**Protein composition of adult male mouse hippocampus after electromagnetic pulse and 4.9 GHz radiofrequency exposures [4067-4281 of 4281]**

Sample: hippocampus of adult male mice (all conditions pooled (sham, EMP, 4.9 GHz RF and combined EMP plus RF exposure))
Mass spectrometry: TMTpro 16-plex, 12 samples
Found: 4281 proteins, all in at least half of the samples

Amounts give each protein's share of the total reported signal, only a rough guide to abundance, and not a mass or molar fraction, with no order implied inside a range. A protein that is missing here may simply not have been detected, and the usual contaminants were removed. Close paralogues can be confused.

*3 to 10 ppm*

Abcb6
Ache
Acox1
Acp2
Adam10
Adcy8
Adhfe1
Adpgk
Akap8l
Aldh1a2
Als2
Amot
Anapc1
Anks1a
Arih2
Arrb2
Asph
Atg2a
Bag3
Brd3
Ca8
Cab39l
Camlg
Cdh6
Cdk18
Cdk5rap3
Cdk9
Cdkn2aip
Cisd3
Cnnm4
Cntn4
Cog2
Commd8
Cpne8
Csmd3
Cstf2t
Daglb
Dcaf11
Ddx21
Dennd5a
Dkc1
Dvl1
Dvl2
Eepd1
Eif2b5
Epb41l4b
Exosc7
Fgb
Flnc
Folr1
Gid8
Grik3
Grm8
Hacl1
Heatr6
Hecw1
Hemk2
Heph
Hltf
Iah1
Ipo4
Kcnab1
Kcnd1
Kcnip2
Lactb2
Lama2
Lama4
Lrch1
Man2b1
Mpped2
Mrps34
Mtr
Mug1
Ncstn
Ndufaf3
Ndufb6
Nelfb
Nfia
Osbpl11
Pacs2
Pag1
Parl
Phip
Pip5k1b
Pld1
Ppig
Ppip5k2
Ppm1k
Ppp1r3g
Ppp2r2b
Ppp2r5c
Prkaa2
Prkab1
Prkag1
Prpf3
Ptbp3
Ptpdc1
Pxn
Ralgps1
Ralyl
Rasip1
Rbm27
Rgs20
Ripor1
Rnf123
Robo1
Rprd2
Samd4b
Sbno1
Sdhaf2
Selenom
Serpina1e
Setd1a
Sike1
Sin3a
Slc12a4
Smg7
Sorbs3
Spire1
Srpk1
Srsf10
Srsf2
Ssbp2
Stag1
Stau1
Stk3
Syt5
Taok3
Tbc1d13
Tefm
Thoc1
Tm9sf3
Tmem126a
Tmem14c
Tpst1
Trafd1
Trrap
Tspyl4
Tubgcp6
Uaca
Ubr5
Unc79
Use1
Ybx3
Ythdf2
Ythdf3
Zc3h14
Znf598

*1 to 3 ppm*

Abhd3
Adcy6
Ankrd17
Atp9b
Bcas2
Brinp2
Crb2
Ctsc
Doc2b
Eno3
Epha5
Ephb1
Ero1a
Exosc6
Fam131a
Focad
Galnt17
Gfod2
Gpr162
Grn
Lamtor1
Lipe
Map4k4
Mapk9
Mef2d
Micall1
Mmab
Msh6
Myo5b
Nprl3
Osbpl2
Parg
Pde4dip
Ppp2r2d
Prrc2b
Raf1
Rasa2
Rufy2
Safb2
Septin10
Serpina1d
Spats2
Spred2
Srgap1
Ssh2
Stag2
Tmod3
Traf6
Trmt11
Usp45
Zc3h4
Znf365

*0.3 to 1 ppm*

Arhgef4
Ep300
Gga2
Gpsm2
Ints5
Lrrc14
Ncoa1
Otud7b
Pald1
Pcid2
Ppp1r10
Sec23b
Smurf2
Wwp2
Zdhhc8